**Rattus norvegicus 28 kDa heat- and acid-stable phosphoprotein (Pdap1)**

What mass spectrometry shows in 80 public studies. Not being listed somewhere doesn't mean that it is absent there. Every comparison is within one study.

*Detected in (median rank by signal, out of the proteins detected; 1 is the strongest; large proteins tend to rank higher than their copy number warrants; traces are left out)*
• INS-1 cells | no. 280 of 5000 (1 study)
• cerebellar white matter | no. 560 of 4900 (1 study)
• INS-1E cells | no. 650 of 6300 (2 studies, 500 to 800)
• INS-1 832/13 cells | no. 500 of 3200 (1 study)
• heart primordium | no. 750 of 7200 (1 study)
• cerebellum molecular layer | no. 660 of 5100 (1 study)
• PC12 cells | no. 580 of 3600 (3 studies, 450 to 890)
• primitive heart tube | no. 860 of 7100 (1 study)
• spleen | no. 530 of 2600 (1 study)
• visual cortex | no. 480 of 1900 (1 study)
• ependymal cells | no. 390 of 1100 (1 study)
• cultured neuronal cells | no. 1000 of 6300 (1 study)
• cortical neurons | no. 820 of 3300 (2 studies, 620 to 1000)
• submandibular gland | no. 970 of 4700 (1 study)
• lung | no. 1000 of 5100 (3 studies, 800 to 1200)
• cardiac fibroblasts | no. 760 of 2800 (1 study)
• nucleus accumbens | no. 1200 of 5900 (2 studies, 780 to 1600)
• R28 cells | no. 1000 of 4200 (1 study)
• neurointermediate lobe of pituitary | no. 1300 of 7400 (2 studies, 1300 to 1400)
• glomerulus | no. 1200 of 6200 (1 study)
• RCS cells | no. 910 of 3400 (1 study)
• cardiomyocytes | no. 990 of 4000 (3 studies, 600 to 1000)
• testis | no. 880 of 3000 (4 studies, 760 to 1100)
• medial prefrontal cortex | no. 1100 of 4500 (1 study)
• lateral septum | no. 1000 of 3800 (1 study)
• frontal cortex | no. 1300 of 5800 (2 studies, 830 to 1700)
• kidney tubules | no. 1400 of 5900 (1 study)
• skeletal muscle | no. 960 of 2600 (2 studies, 740 to 1200)
• hippocampus | no. 1300 of 4400 (9 studies, middle half 960 to 1500)
• liver | no. 1100 of 3400 (11 studies, middle half 1000 to 1400)
• muscle | no. 750 of 1400 (1 study)
• atrial cardiomyocytes | no. 1400 of 4400 (1 study)
• cerebral cortex | no. 1300 of 3900 (1 study)
• C6 cells | no. 790 of 1300 (1 study)
• astrocytes | no. 1300 of 3700 (1 study)
• trigeminal ganglion | no. 1500 of 4800 (1 study)
• heart left ventricle | no. 1300 of 3400 (3 studies, 1300 to 2100)
• bone marrow mesenchymal stromal cells | no. 1900 of 7300 (1 study)
• medial amygdala | no. 1500 of 4500 (1 study)
• kidney | no. 1400 of 4000 (6 studies, 1200 to 2100)
• right atrium | no. 1800 of 5700 (1 study)
• left ventricle | no. 1800 of 5400 (1 study)
• left atrium | no. 1900 of 5600 (1 study)
• heart | no. 1600 of 4200 (9 studies, middle half 950 to 1900)
• right ventricle | no. 1900 of 5300 (1 study)
• spinal cord | no. 2000 of 5500 (4 studies, 1400 to 2800)
• brain | no. 1700 of 3300 (8 studies, middle half 1000 to 1900)
• neocortex | no. 1800 of 3300 (1 study)
• oligodendrocyte precursor cells | no. 1900 of 3400 (1 study)
• heart ventricle | no. 1500 of 2100 (1 study)
• spermatids | no. 2900 of 4200 (1 study)

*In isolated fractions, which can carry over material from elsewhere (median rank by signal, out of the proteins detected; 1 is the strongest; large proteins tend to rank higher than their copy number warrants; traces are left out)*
• INS-1E cells, cytoplasm | no. 300 of 6800 (1 study)
• frontal cortex, synaptosomes | no. 2000 of 6700 (1 study)

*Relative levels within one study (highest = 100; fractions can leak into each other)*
• fractions of INS-1E cells: cytoplasm 100, whole 24, membranes 4, nucleus 1

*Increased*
• 7-day myotubes vs undifferentiated myoblasts — membrane-enriched fraction of rat L6 myoblast cell line differentiated into myotubes — 1.3× (n=3)

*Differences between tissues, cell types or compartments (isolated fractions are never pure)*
• defect callus with scaffold vs contralateral bone, diabetic rats, 21 days — femoral bone tissue of rats — 2.6× higher (n=4)
• cytoplasm vs total lysate — Rattus norvegicus INS-1E cells — 3× higher (n=3)
• membrane fraction vs total lysate — Rattus norvegicus INS-1E cells — 6.5× lower (n=3)
• nucleus vs total lysate — Rattus norvegicus INS-1E cells — 24× lower (n=3)
• skeletal muscle vs liver, both fresh frozen — Rattus norvegicus — 1.6× higher (n=4)
• leg muscle vs kidney — Rattus norvegicus — 1.5× higher (n=4)
• testis vs liver, both fresh frozen — Rattus norvegicus — 2× higher (n=4)
• testis vs kidney — Rattus norvegicus — 1.7× higher (n=4)

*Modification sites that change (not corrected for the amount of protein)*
• S178 phosphorylation (Q62785): thapsigargin vs untreated — differentiated rat L6 myotubes — 3.1× higher (n=4)
• S178 phosphorylation (Q62785): TPA vs untreated — differentiated rat L6 myotubes — 6.5× higher (n=3)
• T18 phosphorylation (Q62785): thapsigargin vs untreated — differentiated rat L6 myotubes — 5.1× higher (n=4)